Title: Ei24 (Etoposide-induced protein 2.4) in Mus musculus

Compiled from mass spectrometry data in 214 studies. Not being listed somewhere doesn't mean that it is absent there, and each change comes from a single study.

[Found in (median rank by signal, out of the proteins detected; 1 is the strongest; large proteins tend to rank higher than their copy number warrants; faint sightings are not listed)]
- cortex  rank 1400 of 6700 (1 study)
- inhibitory forebrain neurons  rank 1100 of 3800 (1 study)
- spinal cord stem cell cultures  rank 1600 of 7700 (1 study)
- cardiac outflow tract  rank 1800 of 6200 (1 study)
- J774A.1 cells  rank 1900 of 5900 (1 study)
- cortical neurons  rank 2000 of 6000 (3 studies, 1900 to 2400)
- gonadal white adipocytes  rank 2200 of 7600 (1 study)
- pancreatic epithelial cells  rank 1900 of 5400 (1 study)
- hepatoma cells  rank 2400 of 8600 (1 study)
- hepatocytes  rank 1900 of 5300 (4 studies, 1500 to 2500)
- Paneth cells (Mus musculus with Salmonella enterica)  rank 1800 of 4600 (1 study)
- hippocampal neurons  rank 2300 of 7300 (2 studies, 1600 to 2900)
- cardiomyocytes  rank 2000 of 5500 (1 study)
- Paneth cells  rank 1900 of 4600 (1 study)
- thoracic aorta  rank 2500 of 7900 (1 study)
- brain endothelial cells  rank 2400 of 7200 (1 study)
- induced regulatory T cells  rank 1800 of 3800 (1 study)
- intestinal crypts  rank 1800 of 3800 (2 studies, 1200 to 2300)
- liver  rank 2200 of 5700 (47 studies, middle half 1800 to 3000)
- intestinal epithelial cells  rank 2500 of 7300 (1 study)
- adipose tissue  rank 2400 of 6500 (1 study)
- subcutaneous white adipose tissue  rank 2400 of 6900 (2 studies, 1500 to 3400)
- kidney tubules  rank 2300 of 6100 (2 studies, 2200 to 2500)
- gastric epithelial cells  rank 2000 of 4400 (1 study)
- primary hepatocytes  rank 2100 of 4900 (2 studies, 2000 to 2300)
- stomach  rank 2800 of 8000 (2 studies, 2600 to 3000)
- quadriceps muscle  rank 2000 of 4200 (2 studies, 790 to 3300)
- epididymal white adipose tissue  rank 2700 of 6700 (2 studies, 2600 to 2800)
- intestine  rank 3100 of 7800 (2 studies, 2700 to 3500)
- astrocytes  rank 2900 of 6800 (2 studies, 1700 to 4200)
- retina  rank 2900 of 6700 (4 studies, 2500 to 4100)
- spinal cord neural stem cells  rank 2600 of 5400 (1 study)
- primary neurons  rank 3500 of 9200 (1 study)
- kidney  rank 3100 of 7400 (7 studies, 2500 to 4600)
- spinal cord macrophages  rank 3400 of 8400 (1 study)
- embryonic stem cells  rank 2900 of 6400 (9 studies, middle half 2700 to 3400)
- colon  rank 3500 of 8800 (3 studies, 3200 to 4100)
- small intestine epithelium  rank 2600 of 4900 (1 study)
- embryonic fibroblasts  rank 3100 of 6900 (8 studies, middle half 2700 to 3300)
- subcutaneous adipose tissue  rank 3500 of 8700 (1 study)
- hippocampus  rank 3000 of 6000 (5 studies, 1600 to 4200)
- heart  rank 3100 of 6500 (3 studies, 2800 to 3200)
- pancreas  rank 3300 of 7400 (2 studies, 3200 to 3400)
- skeletal muscle  rank 2600 of 4600 (5 studies, 2200 to 3700)
- microglia  rank 3200 of 6500 (6 studies, 1100 to 5500)
- muscle stem cells  rank 3200 of 6900 (1 study)
- late 2-cell embryo  rank 2900 of 5200 (2 studies, 2300 to 3500)
- testis  rank 3600 of 8400 (3 studies, 3400 to 4300)
- T cells  rank 3400 of 7400 (1 study)
- cerebellum  rank 3200 of 6300 (2 studies, 2600 to 3800)
- right ventricle  rank 2800 of 4800 (2 studies, 2600 to 3100)
- pluripotent stem cells  rank 3400 of 7000 (1 study)
- lung  rank 3800 of 8400 (5 studies, 2400 to 5100)
- cultured microglia  rank 3500 of 7000 (1 study)
- RAW264.7 cells  rank 3200 of 5700 (2 studies, 3100 to 3300)
- calvarial osteoblasts  rank 3000 of 4800 (1 study)
- γδT17 cells  rank 3300 of 6100 (1 study)
- kidney glomerulus  rank 4000 of 8800 (1 study)
- immortalized bone marrow-derived macrophages  rank 3400 of 6300 (1 study)
- splenic red pulp macrophages  rank 3500 of 6400 (1 study)
- CD4+ T cells  rank 3700 of 7400 (2 studies, 3400 to 4000)
- hypothalamus  rank 3400 of 6300 (3 studies, 2600 to 3900)
- visceral adipose tissue  rank 4100 of 8700 (1 study)
- pancreatic islets  rank 4100 of 8500 (2 studies, 2600 to 5500)
- CGR8 cells  rank 3400 of 6000 (1 study)
- left ventricle  rank 3100 of 4800 (3 studies, 2700 to 3500)
- IMG microglial cells  rank 3900 of 7800 (2 studies)
- aorta  rank 3100 of 4800 (1 study)
- paw skin  rank 3700 of 6900 (2 studies, 3400 to 4100)
- BV-2 cells  rank 4000 of 8100 (1 study)
- ovary  rank 3700 of 6900 (2 studies, 3700 to 3800)
- bEnd.3 cells  rank 3300 of 5300 (2 studies, 3000 to 3600)
- peritoneal mast cells  rank 3100 of 4700 (1 study)
- brown adipose tissue  rank 3500 of 6000 (4 studies, 2400 to 3700)
- peritoneal macrophages  rank 3800 of 6800 (1 study)
- naive CD4+ T cells  rank 3100 of 4500 (1 study)
- macrophages  rank 3500 of 5500 (2 studies, 3200 to 3800)
- cancer-associated fibroblasts  rank 3500 of 5500 (1 study)
- heart left ventricle  rank 3400 of 5100 (1 study)
- tenocytes  rank 3800 of 6200 (1 study)
- spleen  rank 4400 of 8300 (5 studies, 4000 to 4700)
- brain  rank 4000 of 6700 (9 studies, middle half 3000 to 4200)
- NIH-3T3 cells  rank 4000 of 6800 (1 study)
- colon epithelial cells  rank 3800 of 5800 (2 studies, 2800 to 4800)
- sciatic nerve  rank 4200 of 7100 (2 studies, 3700 to 4700)
- round spermatids  rank 4200 of 7000 (1 study)
- hematopoietic progenitor cells  rank 4100 of 6600 (1 study)
- jejunum  rank 4400 of 7600 (2 studies, 3400 to 5400)
- pancreatic cancer cells  rank 4200 of 7100 (1 study)
- proximal colon  rank 3900 of 5900 (1 study)
- B16 cells  rank 3800 of 5600 (1 study)
- striatum  rank 4500 of 7800 (1 study)
- spermatocytes  rank 4300 of 7000 (1 study)
- spermatogonia  rank 4400 of 7300 (1 study)
- mast cells  rank 4200 of 6600 (1 study)
- distal colon  rank 4000 of 6000 (1 study)
- somites  rank 4700 of 7800 (1 study)
- bone marrow-derived macrophages  rank 4500 of 7200 (2 studies, 3500 to 5500)
- Hepa 1-6 cells  rank 4800 of 7800 (1 study)
- podocytes  rank 4700 of 7400 (1 study)
- fibroblasts  rank 4900 of 7900 (1 study)
- activated B cells  rank 4900 of 7800 (2 studies, 4400 to 5500)
- liver sinusoidal endothelial cells  rank 4500 of 6500 (1 study)
- cortical astrocytes  rank 4500 of 6500 (1 study)
- dorsal root ganglion  rank 5300 of 8800 (2 studies, 4700 to 5900)
- thymus  rank 5200 of 8000 (1 study)
- anterior presomitic mesoderm  rank 5100 of 7800 (1 study)
- posterior presomitic mesoderm  rank 5100 of 7800 (1 study)
- glomeruli  rank 5800 of 9700 (1 study)
- thalamus  rank 5700 of 8800 (1 study)

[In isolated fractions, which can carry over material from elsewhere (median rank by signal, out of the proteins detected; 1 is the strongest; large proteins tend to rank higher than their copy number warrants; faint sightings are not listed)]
- small intestinal epithelial cells, membranes  rank 680 of 6400 (1 study)
- liver, nuclear extract  rank 1500 of 6500 (1 study)
- bone marrow, membranes  rank 2000 of 8900 (1 study)
- mesothelial cells, membranes  rank 1600 of 6000 (1 study)

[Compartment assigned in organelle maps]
- endoplasmic reticulum and golgi apparatus  E14TG2a cells

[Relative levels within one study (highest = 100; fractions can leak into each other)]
- liver 100, kidney 76, brain 43
- 8-cell embryo 100, morula 82, 4-cell embryo 76, blastocyst 46, down to late 1-cell embryo 14
- liver 100, kidney 65, brain 52
- fractions of neural stem cells: whole 100, nucleus 77, cytosol 35
- fractions of 4T1 cells: 2800 g pellet 100, blebbisomes 40, large extracellular vesicles 36, motile vesicles 35, down to small extracellular vesicles 4

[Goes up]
- anti-CD40 (40 h) vs naive — B cells purified from lymph nodes of adult C57BL/6 mice — 1.7x (n=3)
- CD3/CD28 activation for 24 h vs non-stimulated, empty vector — primary CD4+ T cells from mice transduced with an empty vector — 1.6x (n=4)
- CYLD-deficient vs wild-type, day 3 of reprogramming — mouse embryonic fibroblasts and early iPSC colonies during reprogramming with Yamanaka factors — 2.4x (n=3)
- CYLD-deficient vs wild-type, day 4 of reprogramming — mouse embryonic fibroblasts and early iPSC colonies during reprogramming with Yamanaka factors — 1.8x (n=3)
- late 2-cell embryo vs late 1-cell embryo — mouse oocytes and preimplantation embryos — 2.5x (n=3)
- NPLC0393 vs no NPLC0393, both with CCl4 — liver of male C57BL/6 mice — 1.5x (n=3)
- lanifibranor (30 mg/kg, 21 days) vs vehicle — liver of female Lal-/- (lysosomal acid lipase-deficient) mice — 1.7x (n=4)
- GCN2iB vs DMSO, in normal arginine medium — mouse MBEC4 brain microvascular endothelial cells — 1.7x (n=3)
- 24 h 2D culture of primary hepatocytes vs whole liver — primary hepatocytes isolated from liver of adult male C57BL/6NTac mice and 2D-cultured vs liver of adult male C57BL/6NTac mice — quantified only in Cultured 24 h (n=8)
- hypoxia vs normoxia, wild type — murine T cells — 1.6x (n=4)

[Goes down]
- 4 weeks vs 1 week of age — brain of C57BL/6J mice — 1.7x (n=9)
- CD3/CD28 stimulation for 48 h vs not stimulated, Foxk1 knockout — CD8+ T cells from wild-type mice — 1.8x (n=4)
- wild-type C. rodentium-attached cells (6 dpi) vs uninfected — EpCAM+ colonic epithelial cells sorted from distal colon of C57BL/6 mice — 1.8x (n=3)
- CRM12 C. rodentium-attached cells (6 dpi) vs uninfected — EpCAM+ colonic epithelial cells sorted from distal colon of C57BL/6 mice — 1.7x (n=3)
- lysolecithin lesion at 14 dpi vs no injection — corpus callosum of mice — quantified only in 0 dpi control (n=5)
- 120 h vs 0 h — mouse embryonic stem cell-derived gastruloids — quantified only in 0 h (n=3)
- liver-specific Uox knockout vs control — kidney of mice with hepatocyte-specific Uox deletion and control mice — 1.7x (n=6)
- CCl4 vs olive oil control — liver of male C57BL/6 mice — 1.4x (n=3)
- hepatocyte Tsc1 knockout with RagA GTP vs wild type — livers of adult female mice after 24 h fasting — 1.3x (n=4)
- liver-specific Lonp1 knockout vs wild type — liver of mice — 1.8x (n=3)
- high-fat diet vs normal chow diet — liver of mice — 1.6x (n=8)
- postnatal day 5 vs day 2 — oocytes isolated from mouse ovaries — 1.6x (n=6)
- 14-week-old vs 4-week-old females — sciatic nerve of C57BL/6J mice — 1.6x (n=3)

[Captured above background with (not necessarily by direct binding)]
- astrocyte TurboID endfoot pull-down vs tdTomato control pull-down, both PBS-injected — streptavidin pull-downs of biotinylated proteins from isolated cortical blood vessels of adult mice with astrocyte-specific AAV expression — quantified only in TurboID PBS (n=3)
- astrocyte TurboID endfoot pull-down vs tdTomato control pull-down, both LPS-injected — streptavidin pull-downs of biotinylated proteins from isolated cortical blood vessels of adult mice with astrocyte-specific AAV expression — quantified only in TurboID LPS (n=3)
- Anxa1-Cre APEX2 pull-down vs Cre-negative control, Lrrk2 G2019S vehicle — streptavidin pull-downs of APEX2-biotinylated proteins from the substantia nigra pars compacta of adult mice with Anxa1-Cre-targeted dopamine neurons — quantified only in G2019S vehicle (n=3)

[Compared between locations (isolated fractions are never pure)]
- MoVes vs small EVs — extracellular vesicles from mouse 4T1 breast cancer cells — 10x higher (n=3)
- brain capillary fraction vs whole brain lysate — Mus musculus — 1.9x higher (n=4)
- kidney vs brain — Mus musculus — 1.7x higher (n=2)
- kidney vs liver, ZT4 — Mus musculus nuclear extract — 4.4x lower (n=3)
- kidney vs liver, ZT7 — Mus musculus nuclear extract — 3.9x lower (n=3)
- liver vs brain — Mus musculus — 2.3x higher (n=2)
- liver vs brain — Mus musculus — 1.9x higher (n=2)
- lung vs liver, ZT7 — Mus musculus nuclear extract — 2.7x lower (n=3)

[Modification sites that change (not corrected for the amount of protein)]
- S326 phosphorylation (Q61070): insulin stimulation vs no insulin, both untreated — 3T3-L1 adipocytes differentiated in culture from fibroblasts — 3.5x higher (n=4)
- S326 phosphorylation (Q61070): LY2090314 (100 nM, 20 min) vs DMSO — mouse 3T3-L1 adipocytes differentiated in culture — 2.5x lower (n=4)
- S326 phosphorylation (Q61070): quizartinib (24 h) vs untreated — mouse Ba/F3 cells expressing FLT3-ITD with the insertion in the juxtamembrane domain — 2.3x lower (n=4)
- S326 phosphorylation (Q61070): 30 min of epiblast-like cell induction vs untreated — mouse embryonic stem cells (E14TG2a) differentiated towards epiblast-like cells — 3.8x higher (n=4)
- S326 phosphorylation (Q61070): 1 h of epiblast-like cell induction vs untreated — mouse embryonic stem cells (E14TG2a) differentiated towards epiblast-like cells — 5.3x higher (n=4)
- S326 phosphorylation (Q61070): 6 h of epiblast-like cell induction vs untreated — mouse embryonic stem cells (E14TG2a) differentiated towards epiblast-like cells — 5.2x higher (n=4)
- S326 phosphorylation (Q61070): 24 h of epiblast-like cell induction vs untreated — mouse embryonic stem cells (E14TG2a) differentiated towards epiblast-like cells — 8.4x higher (n=4)
- S326 phosphorylation (Q61070): 72 h of epiblast-like cell induction vs untreated — mouse embryonic stem cells (E14TG2a) differentiated towards epiblast-like cells — 2.3x higher (n=4)
- S326 and/or S330 phosphorylation (Q61070): dexamethasone vs untreated, both insulin-stimulated — mouse 3T3-L1 adipocytes differentiated in culture — 1.8x lower (n=4)
- S326 and/or S330 phosphorylation (Q61070): 32 °C vs 37 °C, both in 350 mOsm/l medium — quiescent primary lung fibroblasts from mice, grown to confluence in culture — 1.8x lower (n=2)
- S330 phosphorylation (Q61070): BCNU and auranofin (2 h) vs untreated, both stimulated with insulin — 3T3-L1 adipocytes differentiated in culture from fibroblasts — 1.7x higher (n=4)
- S330 phosphorylation (Q61070): insulin stimulation vs no insulin, both untreated — 3T3-L1 adipocytes differentiated in culture from fibroblasts — 3.5x higher (n=4)
- S330 phosphorylation (Q61070): JAK2 V617F vs wild-type JAK2, both untreated — mouse Ba/F3 pro-B cells expressing JAK2 — 1.6x higher (n=4)
- S330 phosphorylation (Q61070): quizartinib (24 h) vs untreated — mouse Ba/F3 cells expressing FLT3-ITD with the insertion in the juxtamembrane domain — 2.4x lower (n=4)
- S330 phosphorylation (Q61070): 30 min of epiblast-like cell induction vs untreated — mouse embryonic stem cells (E14TG2a) differentiated towards epiblast-like cells — 3.6x higher (n=4)
- S330 phosphorylation (Q61070): 1 h of epiblast-like cell induction vs untreated — mouse embryonic stem cells (E14TG2a) differentiated towards epiblast-like cells — 4.9x higher (n=4)
- S330 phosphorylation (Q61070): 6 h of epiblast-like cell induction vs untreated — mouse embryonic stem cells (E14TG2a) differentiated towards epiblast-like cells — 4.8x higher (n=4)
- S330 phosphorylation (Q61070): 24 h of epiblast-like cell induction vs untreated — mouse embryonic stem cells (E14TG2a) differentiated towards epiblast-like cells — 7.9x higher (n=4)
- S330 phosphorylation (Q61070): 72 h of epiblast-like cell induction vs untreated — mouse embryonic stem cells (E14TG2a) differentiated towards epiblast-like cells — 2.2x higher (n=4)
- S46 phosphorylation (Q61070): norepinephrine (30 min) vs untreated — isolated pancreatic islets of mice — 1.6x lower (n=3)
- S47 phosphorylation (Q61070): insulin stimulation vs no insulin, both untreated — 3T3-L1 adipocytes differentiated in culture from fibroblasts — quantified only in control insulin (n=4)
- S47 phosphorylation (Q61070): insulin (100 nM, 10 min) vs no insulin, in control cells — mouse 3T3-L1 adipocytes differentiated in culture — quantified only in control insulin (n=6)
- S47 phosphorylation (Q61070): insulin (100 nM, 10 min) vs no insulin, in MPQ-treated cells — mouse 3T3-L1 adipocytes differentiated in culture — quantified only in MPQ insulin (n=4)
- S47 phosphorylation (Q61070): chronic insulin vs untreated, both insulin-stimulated — mouse 3T3-L1 adipocytes differentiated in culture — 3.5x lower (n=4)
- S47 phosphorylation (Q61070): dexamethasone vs untreated, both insulin-stimulated — mouse 3T3-L1 adipocytes differentiated in culture — 3.7x lower (n=4)
- S47 phosphorylation (Q61070): HBSS starvation (1 h) vs fed DMEM, in ULK1-re-expressing cells — ULK1/ULK2 double knockout mouse embryonic fibroblasts — 5x lower (n=5)
- S56 phosphorylation (Q61070): 4OHT induction of cRAF-ErT2 (2 h) vs non-induced, both with DMSO — Erk1-knockout, Erk2-null mouse embryonic stem cells expressing analogue-sensitive Erk2 Q103A and inducible cRAF-ErT2 — 1.7x lower (n=3)
- S56 phosphorylation (Q61070): low dose SKF vs vehicle — striatum of mice — 2.2x higher (n=4)